**Chlorocebus sabaeus Golgi membrane protein 1 (GOLM1) [A0A0D9R507]**

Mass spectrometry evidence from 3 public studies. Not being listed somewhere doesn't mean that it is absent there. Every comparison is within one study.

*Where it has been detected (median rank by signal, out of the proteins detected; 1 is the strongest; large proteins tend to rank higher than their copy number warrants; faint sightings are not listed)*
  Vero E6 cells  rank 850 of 5100 (2 studies, 710 to 1000)
  Vero E6 cells (Chlorocebus sabaeus with Severe acute respiratory syndrome coronavirus 2)  rank 1300 of 5200 (2 studies, 710 to 1900)
  COS-7 cells  rank 4700 of 7900 (1 study)

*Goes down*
  SARS-CoV-2 infection (24 h) vs mock [Vero E6 African green monkey kidney cells]: 1.4× (n=3)